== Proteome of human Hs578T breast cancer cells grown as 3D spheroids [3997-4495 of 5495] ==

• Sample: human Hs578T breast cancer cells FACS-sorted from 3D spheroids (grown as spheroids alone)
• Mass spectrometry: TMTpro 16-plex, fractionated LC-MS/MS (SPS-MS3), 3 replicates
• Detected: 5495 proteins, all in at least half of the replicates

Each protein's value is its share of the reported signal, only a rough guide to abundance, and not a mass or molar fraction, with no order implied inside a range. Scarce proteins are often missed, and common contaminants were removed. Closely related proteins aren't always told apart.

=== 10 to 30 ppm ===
Gene	Name
ABHD4	(Lyso)-N-acylphosphatidylethanolamine lipase
ABL1	Tyrosine-protein kinase ABL1
ABLIM1	Actin-binding LIM protein 1
ABLIM3	Actin-binding LIM protein 3
ABRAXAS1	BRCA1-A complex subunit Abraxas 1
ACSL3	Fatty acid CoA ligase Acsl3
ACTR1B	Beta-centractin
AFTPH	Aftiphilin
AGAP3	Arf-GAP with GTPase, ANK repeat and PH domain-containing protein 3
AGO3	Protein argonaute-3
AGTRAP	Type-1 angiotensin II receptor-associated protein
AHDC1	Transcription factor Gibbin
AIF1L	Allograft inflammatory factor 1-like
AJUBA	LIM domain-containing protein ajuba
ALG9	Alpha-1,2-mannosyltransferase ALG9
AMBRA1	Activating molecule in BECN1-regulated autophagy protein 1
AMDHD2	N-acetylglucosamine-6-phosphate deacetylase
AMOTL1	Angiomotin-like protein 1
AMOTL2	Angiomotin-like protein 2
ANK2	Ankyrin-2
ANKRD27	Ankyrin repeat domain-containing protein 27
APBB1IP	Amyloid beta A4 precursor protein-binding family B member 1-interacting protein
APBB2	Amyloid beta precursor protein binding family B member 2
APLF	Aprataxin and PNK-like factor
ARFGEF2	Brefeldin A-inhibited guanine nucleotide-exchange protein 2
ARHGAP32	Rho GTPase-activating protein 32
ARHGEF40	Rho guanine nucleotide exchange factor 40
ARL8A	ADP-ribosylation factor-like protein 8A
ARMCX3	Armadillo repeat-containing X-linked protein 3
ARSB	Arylsulfatase B
ATAD2B	ATPase family AAA domain-containing protein 2B
ATM	Serine-protein kinase ATM
ATN1	Atrophin-1
ATPAF2	ATP synthase mitochondrial F1 complex assembly factor 2
ATRIP	ATR-interacting protein
ATXN1	Ataxin-1
AUH	Methylglutaconyl-CoA hydratase, mitochondrial
BABAM2	BRISC and BRCA1-A complex member 2
BCL7A	B-cell CLL/lymphoma 7 protein family member A
BMP2K	BMP-2-inducible protein kinase
BRD7	Bromodomain-containing protein 7
C15orf40	UPF0235 protein C15orf40
C1GALT1	Glycoprotein-N-acetylgalactosamine 3-beta-galactosyltransferase 1
C5orf22	UPF0489 protein C5orf22
CA13	Carbonic anhydrase 13
CABIN1	Calcineurin-binding protein cabin-1
CACNA2D1	Voltage-dependent calcium channel subunit alpha-2/delta-1
CACUL1	CDK2-associated and cullin domain-containing protein 1
CARHSP1	Calcium-regulated heat-stable protein 1
CASP2	Caspase-2
CCDC117	Coiled-coil domain-containing protein 117
CCDC43	Coiled-coil domain-containing protein 43
CCDC85C	Coiled-coil domain-containing protein 85C
CCDC91	Coiled-coil domain-containing protein 91
CCDC92	Coiled-coil domain-containing protein 92
CCDC97	Coiled-coil domain-containing protein 97
CCM2	Cerebral cavernous malformations 2 protein
CCNDBP1	Cyclin-D1-binding protein 1
CCNH	Cyclin-H
CD58	Lymphocyte function-associated antigen 3
CDC42BPG	Serine/threonine-protein kinase MRCK gamma
CDC42EP2	Cdc42 effector protein 2
CDK17	Cyclin-dependent kinase 17
CDK19	Cyclin-dependent kinase 19
CDKAL1	Threonylcarbamoyladenosine tRNA methylthiotransferase
CDR2L	Cerebellar degeneration-related protein 2-like
CDYL	Chromodomain Y-like protein
CEMIP	Cell migration-inducing and hyaluronan-binding protein
CEP152	Centrosomal protein of 152 kDa
CEP192	Centrosomal protein of 192 kDa
CEP43	Centrosomal protein 43
CERCAM	Inactive glycosyltransferase 25 family member 3
CES2	Cocaine esterase
CGGBP1	CGG triplet repeat-binding protein 1
CHD6	Chromodomain-helicase-DNA-binding protein 6
CHEK1	Serine/threonine-protein kinase Chk1
CHKB	Choline/ethanolamine kinase
CHML	Rab proteins geranylgeranyltransferase component A 2
CIZ1	Cip1-interacting zinc finger protein
CKS1B	Cyclin-dependent kinases regulatory subunit 1
CLEC2A	C-type lectin domain family 2 member A
CLPTM1	Putative lipid scramblase CLPTM1
CNOT6	CCR4-NOT transcription complex subunit 6
CNOT8	CCR4-NOT transcription complex subunit 8
COA7	Cytochrome c oxidase assembly factor 7
COPZ2	Coatomer subunit zeta-2
COQ6	Ubiquinone biosynthesis monooxygenase COQ6, mitochondrial
COX7A2	Cytochrome c oxidase subunit 7A2, mitochondrial
CPNE2	Copine-2
CPS1	Carbamoyl-phosphate synthase [ammonia], mitochondrial
CPTP	Ceramide-1-phosphate transfer protein
CRBN	Protein cereblon
CRIPT	Cysteine-rich PDZ-binding protein
CRYAB	Alpha-crystallin B chain
CSPP1	Centrosome and spindle pole-associated protein 1
CSTF2	Cleavage stimulation factor subunit 2
CSTF2T	Cleavage stimulation factor subunit 2 tau variant
CTBS	Di-N-acetylchitobiase
CTIF	CBP80/20-dependent translation initiation factor
CTU1	Cytoplasmic tRNA 2-thiolation protein 1
CYB5B	Cytochrome b5 type B
CYB5R1	NADH-cytochrome b5 reductase 1
CYGB	Cytoglobin
DAGLB	Diacylglycerol lipase-beta
DCAF11	DDB1- and CUL4-associated factor 11
DCAF6	DDB1- and CUL4-associated factor 6
DDA1	DET1- and DDB1-associated protein 1
DDB2	DNA damage-binding protein 2
DDHD1	Phospholipase DDHD1
DDRGK1	DDRGK domain-containing protein 1
DDX55	ATP-dependent RNA helicase DDX55
DEF6	Differentially expressed in FDCP 6 homolog
DGKA	Diacylglycerol kinase alpha
DGUOK	Deoxyguanosine kinase, mitochondrial
DHRS1	Dehydrogenase/reductase SDR family member 1
DNAL4	Dynein axonemal light chain 4
DPP8	Dipeptidyl peptidase 8
DROSHA	Ribonuclease 3
DTNBP1	Dysbindin
DUS1L	tRNA-dihydrouridine(16/17) synthase [NAD(P)(+)]-like
DUSP11	RNA/RNP complex-1-interacting phosphatase
DXO	Decapping and exoribonuclease protein
DYM	Dymeclin
DYNC2I2	Cytoplasmic dynein 2 intermediate chain 2
EBF3	Transcription factor COE3
ELL	RNA polymerase II elongation factor ELL
EMC7	Endoplasmic reticulum membrane protein complex subunit 7
EMD	Emerin
EML3	Echinoderm microtubule-associated protein-like 3
EMSY	BRCA2-interacting transcriptional repressor EMSY
ENDOG	Endonuclease G, mitochondrial
ENY2	Transcription and mRNA export factor ENY2
EPC1	Enhancer of polycomb homolog 1
ERCC6	DNA excision repair protein ERCC-6
ERCC8	DNA excision repair protein ERCC-8
ERLEC1	Endoplasmic reticulum lectin 1
ERLIN1	Erlin-1
EVI5	Ecotropic viral integration site 5 protein homolog
EVL	Ena/VASP-like protein
EXOC6	Exocyst complex component 6
EXOSC6	Exosome complex component MTR3
EXOSC9	Exosome complex component RRP45
F8A1	40-kDa huntingtin-associated protein
FAF2	FAS-associated factor 2
FAM107B	Protein FAM107B
FAM76A	Protein FAM76A
FAT1	Protocadherin Fat 1
FBXO11	F-box only protein 11
FER	Tyrosine-protein kinase Fer
FERMT1	Fermitin family homolog 1
FGD1	FYVE, RhoGEF and PH domain-containing protein 1
FGFR1OP2	FGFR1 oncogene partner 2
FHIP1A	FHF complex subunit HOOK-interacting protein 1A
FMN1	Formin-1
FOXK2	Forkhead box protein K2
FRG1	Protein FRG1
FTSJ1	tRNA (cytidine(32)/guanosine(34)-2'-O)-methyltransferase
GAB1	GRB2-associated-binding protein 1
GALK2	N-acetylgalactosamine kinase
GAN	Gigaxonin
GAS2L1	GAS2-like protein 1
GCFC2	Intron Large complex component GCFC2
GDAP2	Ganglioside-induced differentiation-associated protein 2
GMIP	GEM-interacting protein
GNPAT	Dihydroxyacetone phosphate acyltransferase
GPCPD1	Glycerophosphocholine phosphodiesterase GPCPD1
GPN1	GPN-loop GTPase 1
GREB1	Protein GREB1
GRHL2	Grainyhead-like protein 2 homolog
GTF2E1	General transcription factor IIE subunit 1
GTF2H2	General transcription factor IIH subunit 2
GTPBP10	GTP-binding protein 10
GXYLT1	Glucoside xylosyltransferase 1
HAGH	Hydroxyacylglutathione hydrolase, mitochondrial
HDAC7	Histone deacetylase 7
HDHD3	Haloacid dehalogenase-like hydrolase domain-containing protein 3
HIRA	Protein HIRA
HLA-C	HLA class I histocompatibility antigen, C alpha chain
HLCS	Biotin--protein ligase
HPS3	BLOC-2 complex member HPS3
HSBP1	Heat shock factor-binding protein 1
HSCB	Iron-sulfur cluster co-chaperone protein HscB
HSD17B11	Estradiol 17-beta-dehydrogenase 11
HTRA1	Serine protease HTRA1
ICAM1	Intercellular adhesion molecule 1
IFIT5	Interferon-induced protein with tetratricopeptide repeats 5
IFT122	Intraflagellar transport protein 122 homolog
IFT172	Intraflagellar transport protein 172 homolog
IFT52	Intraflagellar transport protein 52 homolog
IFT70A	Intraflagellar transport protein 70A
IFT80	Intraflagellar transport protein 80 homolog
IMPACT	Protein IMPACT
INPP5K	Inositol polyphosphate 5-phosphatase K
INTS11	Integrator complex subunit 11
ISOC2	Isochorismatase domain-containing protein 2
ITFG1	T-cell immunomodulatory protein
ITGA1	Integrin alpha-1
ITGB5	Integrin beta-5
ITPR3	Inositol 1,4,5-trisphosphate-gated calcium channel ITPR3
KANSL2	KAT8 regulatory NSL complex subunit 2
KCTD3	BTB/POZ domain-containing protein KCTD3
KCTD6	BTB/POZ domain-containing protein KCTD6
KDM5B	Lysine-specific demethylase 5B
KHNYN	Protein KHNYN
KIAA0513	Uncharacterized protein KIAA0513
KIAA2013	Uncharacterized protein KIAA2013
KIDINS220	Kinase D-interacting substrate of 220 kDa
KIF3C	Kinesin-like protein KIF3C
KMT2C	Histone-lysine N-methyltransferase 2C
KYAT1	Kynurenine--oxoglutarate transaminase 1
LACTB2	Endoribonuclease LACTB2
LAMB3	Laminin subunit beta-3
LAMTOR3	Ragulator complex protein LAMTOR3
LATS1	Serine/threonine-protein kinase LATS1
LEMD2	LEM domain-containing protein 2
LGMN	Legumain
LHPP	Phospholysine phosphohistidine inorganic pyrophosphate phosphatase
LIG4	DNA ligase 4
LIMK1	LIM domain kinase 1
LOXL2	Lysyl oxidase homolog 2
LPXN	Leupaxin
LRRC14	Leucine-rich repeat-containing protein 14
LRRC8A	Volume-regulated anion channel subunit LRRC8A
LYSMD1	LysM and putative peptidoglycan-binding domain-containing protein 1
M6PR	Cation-dependent mannose-6-phosphate receptor
MAGEB10	Melanoma-associated antigen B10
MAGI3	Membrane-associated guanylate kinase, WW and PDZ domain-containing protein 3
MALT1	Mucosa-associated lymphoid tissue lymphoma translocation protein 1
MANEA	Glycoprotein endo-alpha-1,2-mannosidase
MAP3K1	Mitogen-activated protein kinase kinase kinase 1
MAP3K2	Mitogen-activated protein kinase kinase kinase 2
MAP7D3	MAP7 domain-containing protein 3
MARF1	Meiosis regulator and mRNA stability factor 1
MARK3	MAP/microtubule affinity-regulating kinase 3
MBD4	Methyl-CpG-binding domain protein 4
MCC	Colorectal mutant cancer protein
ME3	NADP-dependent malic enzyme, mitochondrial
MEAF6	Chromatin modification-related protein MEAF6
MECP2	Methyl-CpG-binding protein 2
MEF2D	Myocyte-specific enhancer factor 2D
METTL15	12S rRNA N(4)-cytidine methyltransferase METTL15
MEX3A	RNA-binding protein MEX3A
MGAT4B	Alpha-1,3-mannosyl-glycoprotein 4-beta-N-acetylglucosaminyltransferase B
MICU2	Calcium uptake protein 2, mitochondrial
MIER2	Mesoderm induction early response protein 2
MISP3	Uncharacterized protein MISP3
MKRN2	E3 ubiquitin-protein ligase makorin-2
MLEC	Malectin
MMTAG2	Multiple myeloma tumor-associated protein 2
MON1B	Vacuolar fusion protein MON1 homolog B
MPHOSPH6	M-phase phosphoprotein 6
MROH1	Maestro heat-like repeat-containing protein family member 1
MRPL16	Large ribosomal subunit protein uL16m
MRPL33	Large ribosomal subunit protein bL33m
MRPL50	Large ribosomal subunit protein mL50
MRPL55	Large ribosomal subunit protein mL55
MSRA	Mitochondrial peptide methionine sulfoxide reductase
MSTO1	Protein misato homolog 1
MTPAP	Poly(A) RNA polymerase, mitochondrial
MTSS2	Protein MTSS 2
MYD88	Myeloid differentiation primary response protein MyD88
MYO9A	Unconventional myosin-IXa
N4BP1	NEDD4-binding protein 1
NAGS	N-acetylglutamate synthase, mitochondrial
NARF	Nuclear prelamin A recognition factor
NAT1	Arylamine N-acetyltransferase 1
NAXD	ATP-dependent (S)-NAD(P)H-hydrate dehydratase
NCAM2	Neural cell adhesion molecule 2
NCEH1	Neutral cholesterol ester hydrolase 1
NDUFB4	NADH dehydrogenase [ubiquinone] 1 beta subcomplex subunit 4
NDUFB6	NADH dehydrogenase [ubiquinone] 1 beta subcomplex subunit 6
NEK1	Serine/threonine-protein kinase Nek1
NENF	Neudesin
NEURL4	Neuralized-like protein 4
NFIX	Nuclear factor 1 X-type
NFKBIA	NF-kappa-B inhibitor alpha
NHSL1	NHS-like protein 1
NIP7	60S ribosome subunit biogenesis protein NIP7 homolog
NLRP1	NACHT, LRR and PYD domains-containing protein 1
NMNAT1	Nicotinamide/nicotinic acid mononucleotide adenylyltransferase 1
NOL4	Nucleolar protein 4
NOPCHAP1	NOP protein chaperone 1
NOS1AP	Carboxyl-terminal PDZ ligand of neuronal nitric oxide synthase protein
NR2C2AP	Nuclear receptor 2C2-associated protein
NRDE2	Nuclear exosome regulator NRDE2
NRF1	Nuclear respiratory factor 1
NRXN2	Neurexin-2
NSUN4	5-cytosine rRNA methyltransferase NSUN4
NSUN5	28S rRNA (cytosine-C(5))-methyltransferase
NUDT12	NAD-capped RNA hydrolase NUDT12
NUDT15	Nucleotide triphosphate diphosphatase NUDT15
NUDT2	Bis(5'-nucleosyl)-tetraphosphatase [asymmetrical]
NUSAP1	Nucleolar and spindle-associated protein 1
ORC3	Origin recognition complex subunit 3
OSBPL1A	Oxysterol-binding protein-related protein 1
OSBPL6	Oxysterol-binding protein-related protein 6
P4HTM	Transmembrane prolyl 4-hydroxylase
PADI1	Protein-arginine deiminase type-1
PAPOLG	Poly(A) polymerase gamma
PARP9	Protein mono-ADP-ribosyltransferase PARP9
PCSK1	Neuroendocrine convertase 1
PDCD2	Programmed cell death protein 2
PEX1	Peroxisomal ATPase PEX1
PFDN1	Prefoldin subunit 1
PGGT1B	Geranylgeranyl transferase type-1 subunit beta
PGRMC1	Membrane-associated progesterone receptor component 1
PHC2	Polyhomeotic-like protein 2
PHKA2	Phosphorylase b kinase regulatory subunit alpha, liver isoform
PHLDB3	Pleckstrin homology-like domain family B member 3
PI4KB	Phosphatidylinositol 4-kinase beta
PIAS2	E3 SUMO-protein ligase PIAS2
PLCD1	1-phosphatidylinositol 4,5-bisphosphate phosphodiesterase delta-1
PLP2	Proteolipid protein 2
PNPLA6	Patatin-like phospholipase domain-containing protein 6
POLA2	DNA polymerase alpha subunit B
POLD3	DNA polymerase delta subunit 3
POLE2	DNA polymerase epsilon subunit 2
POLI	DNA polymerase iota
POLR1D	DNA-directed RNA polymerases I and III subunit RPAC2
POLR3D	DNA-directed RNA polymerase III subunit RPC4
POLR3F	DNA-directed RNA polymerase III subunit RPC6
PPP1CC	Serine/threonine-protein phosphatase PP1-gamma catalytic subunit
PPP1R12B	Protein phosphatase 1 regulatory subunit 12B
PPP3CC	Serine/threonine-protein phosphatase 2B catalytic subunit gamma isoform
PRORP	Mitochondrial ribonuclease P catalytic subunit
PRXL2C	Peroxiredoxin-like 2C
PSMG4	Proteasome assembly chaperone 4
PTAR1	Protein prenyltransferase alpha subunit repeat-containing protein 1
PUDP	Pseudouridine-5'-phosphatase
PUM2	Pumilio homolog 2
QSER1	Glutamine and serine rich 1
RAB15	Ras-related protein Rab-15
RAB27A	Ras-related protein Rab-27A
RAB43	Ras-related protein Rab-43
RAB6B	Ras-related protein Rab-6B
RAD23A	UV excision repair protein RAD23 homolog A
RAMAC	RNA guanine-N7 methyltransferase activating subunit
RARS2	Probable arginine--tRNA ligase, mitochondrial
RASA3	Ras GTPase-activating protein 3
RASAL1	RasGAP-activating-like protein 1
RBL1	Retinoblastoma-like protein 1
RBM15B	Putative RNA-binding protein 15B
RBM18	Probable RNA-binding protein 18
RBM45	RNA-binding protein 45
RC3H1	Roquin-1
RC3H2	Roquin-2
RCC1L	RCC1-like G exchanging factor-like protein
RCCD1	RCC1 domain-containing protein 1
REEP4	Receptor expression-enhancing protein 4
RELB	Transcription factor RelB
RERG	Ras-related and estrogen-regulated growth inhibitor
REXO4	RNA exonuclease 4
RFC3	Replication factor C subunit 3
RGL1	Ral guanine nucleotide dissociation stimulator-like 1
RHOA	Transforming protein RhoA
RIOK1	Serine/threonine-protein kinase RIO1
RNF14	E3 ubiquitin-protein ligase RNF14
RNF167	E3 ubiquitin-protein ligase RNF167
RNF169	E3 ubiquitin-protein ligase RNF169
RPL29	Large ribosomal subunit protein eL29
RPL37A	Large ribosomal subunit protein eL43
RTF2	Replication termination factor 2
RYBP	RING1 and YY1-binding protein
SAMD1	Sterile alpha motif domain-containing protein 1
SAMD9L	Sterile alpha motif domain-containing protein 9-like
SAMM50	Sorting and assembly machinery component 50 homolog
SBNO2	Protein strawberry notch homolog 2
SCAPER	S phase cyclin A-associated protein in the endoplasmic reticulum
SCARB1	Scavenger receptor class B member 1
SDAD1	Protein SDA1 homolog
SDE2	Splicing regulator SDE2
SDF2L1	Stromal cell-derived factor 2-like protein 1
SDHAF1	Succinate dehydrogenase assembly factor 1, mitochondrial
SEC14L1	SEC14-like protein 1
SENP8	Sentrin-specific protease 8
SERPINA5	Plasma serine protease inhibitor
SERPINF1	Pigment epithelium-derived factor
SESTD1	SEC14 domain and spectrin repeat-containing protein 1
SETMAR	Histone-lysine N-methyltransferase SETMAR
SETX	Probable helicase senataxin
SF3B5	Splicing factor 3B subunit 5
SH3BP5	SH3 domain-binding protein 5
SH3PXD2A	SH3 and PX domain-containing protein 2A
SHKBP1	SH3KBP1-binding protein 1
SHOC2	Leucine-rich repeat protein SHOC-2
SHROOM2	Protein Shroom2
SIRT1	NAD-dependent protein deacetylase sirtuin-1
SLC39A6	Zinc transporter ZIP6
SLC4A7	Sodium bicarbonate cotransporter 3
SLC7A6	Y+L amino acid transporter 2
SMAD2	Mothers against decapentaplegic homolog 2
SMPD1	Sphingomyelin phosphodiesterase
SMYD3	Histone-lysine N-methyltransferase SMYD3
SNAP23	Synaptosomal-associated protein 23
SNAPIN	SNARE-associated protein Snapin
SNRNP35	U11/U12 small nuclear ribonucleoprotein 35 kDa protein
SNTB1	Beta-1-syntrophin
SNX21	Sorting nexin-21
SOAT1	Sterol O-acyltransferase 1
SOX17	Transcription factor SOX-17
SOX9	Transcription factor SOX-9
SPAST	Spastin
SPG11	Spatacsin
SPG21	Maspardin
SRC	Proto-oncogene tyrosine-protein kinase Src
SRPK2	SRSF protein kinase 2
SRXN1	Sulfiredoxin-1
SSR4	Translocon-associated protein subunit delta
STAT5B	Signal transducer and activator of transcription 5B
STEAP3	Metalloreductase STEAP3
STK26	Serine/threonine-protein kinase 26
STX12	Syntaxin-12
SUOX	Sulfite oxidase, mitochondrial
SUPT20H	Transcription factor SPT20 homolog
SYNPO2	Synaptopodin-2
SYTL1	Synaptotagmin-like protein 1
TAB1	TGF-beta-activated kinase 1 and MAP3K7-binding protein 1
TAB2	TGF-beta-activated kinase 1 and MAP3K7-binding protein 2
TADA1	Transcriptional adapter 1
TAF9B	Transcription initiation factor TFIID subunit 9B
TAMM41	Phosphatidate cytidylyltransferase, mitochondrial
TANGO2	Transport and Golgi organization protein 2 homolog
TARBP2	RISC-loading complex subunit TARBP2
TASOR2	Protein TASOR 2
TBC1D8	TBC1 domain family member 8
TCF12	Transcription factor 12
TCP11L1	T-complex protein 11-like protein 1
TDG	G/T mismatch-specific thymine DNA glycosylase
TDP1	Tyrosyl-DNA phosphodiesterase 1
TDP2	Tyrosyl-DNA phosphodiesterase 2
TECR	Very-long-chain enoyl-CoA reductase
TERF2	Telomeric repeat-binding factor 2
TFB2M	Dimethyladenosine transferase 2, mitochondrial
TGFB1	Transforming growth factor beta-1 proprotein
TGS1	Trimethylguanosine synthase
THEMIS	Protein THEMIS
THTPA	Thiamine-triphosphatase
TIMM10B	Mitochondrial import inner membrane translocase subunit Tim10 B
TIMM9	Mitochondrial import inner membrane translocase subunit Tim9
TIMP1	Metalloproteinase inhibitor 1
TIMP2	Metalloproteinase inhibitor 2
TINF2	TERF1-interacting nuclear factor 2
TMEM167B	Protein kish-B
TMLHE	Trimethyllysine dioxygenase, mitochondrial
TMOD1	Tropomodulin-1
TPBG	Trophoblast glycoprotein
TPPP	Tubulin polymerization-promoting protein
TPRKB	EKC/KEOPS complex subunit TPRKB
TPRN	Taperin
TRAF5	TNF receptor-associated factor 5
TRAF7	E3 ubiquitin-protein ligase TRAF7
TRIM27	Zinc finger protein RFP
TRIM47	E3 ubiquitin-protein ligase TRIM47
TRIM56	E3 ubiquitin-protein ligase TRIM56
TRMT13	tRNA:m(4)X modification enzyme TRM13 homolog
TTF2	Transcription termination factor 2
TTPAL	Alpha-tocopherol transfer protein-like
TUBB2B	Tubulin beta-2B chain
TUBGCP4	Gamma-tubulin complex component 4
TUFT1	Tuftelin
TUT4	Terminal uridylyltransferase 4
TXNIP	Thioredoxin-interacting protein
TYK2	Non-receptor tyrosine-protein kinase TYK2
UBP1	Upstream-binding protein 1
UGCG	Ceramide glucosyltransferase
UQCRQ	Cytochrome b-c1 complex subunit 8
USP16	Ubiquitin carboxyl-terminal hydrolase 16
USP28	Ubiquitin carboxyl-terminal hydrolase 28
VHL	von Hippel-Lindau disease tumor suppressor
WAC	WW domain-containing adapter protein with coiled-coil
WARS2	Tryptophan--tRNA ligase, mitochondrial
WASH4P	Putative WAS protein family homolog 4
WDR76	WD repeat-containing protein 76
WDR89	WD repeat-containing protein 89
WIPF1	WAS/WASL-interacting protein family member 1
WRN	Bifunctional 3'-5' exonuclease/ATP-dependent helicase WRN
WWC2	Protein WWC2
WWTR1	WW domain-containing transcription regulator protein 1
XYLT2	Xylosyltransferase 2
YIPF3	Protein YIPF3
YIPF5	Protein YIPF5
YPEL5	Protein yippee-like 5
ZBTB10	Zinc finger and BTB domain-containing protein 10
ZBTB7A	Zinc finger and BTB domain-containing protein 7A
ZC3H12A	Endoribonuclease ZC3H12A
ZCCHC4	rRNA N(6)-adenosine-methyltransferase ZCCHC4
ZDHHC5	Palmitoyltransferase ZDHHC5
ZFP36L2	mRNA decay activator protein ZFP36L2
ZFP91	E3 ubiquitin-protein ligase ZFP91
ZMIZ1	Zinc finger MIZ domain-containing protein 1
ZMYM3	Zinc finger MYM-type protein 3
ZMYND11	Zinc finger MYND domain-containing protein 11
ZNF579	Zinc finger protein 579
ZNF592	Zinc finger protein 592
ZNF639	Zinc finger protein 639
ZNF668	Zinc finger protein 668
ZNF706	Zinc finger protein 706
ZNRD2	Protein ZNRD2
ZWILCH	Protein zwilch homolog